# Ctsv (Cathepsin L), Mesocricetus auratus

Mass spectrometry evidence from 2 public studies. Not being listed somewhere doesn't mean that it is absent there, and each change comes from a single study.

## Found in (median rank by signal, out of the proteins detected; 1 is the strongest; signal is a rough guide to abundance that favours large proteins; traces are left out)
BHK-21 cells  no. 1300 of 7000 (1 study)
inferior colliculus  no. 2200 of 5000 (1 study)

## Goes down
4 °C cold exposure vs 37 °C — hamster BHK-21 fibroblast cells — 1.4× (n=4)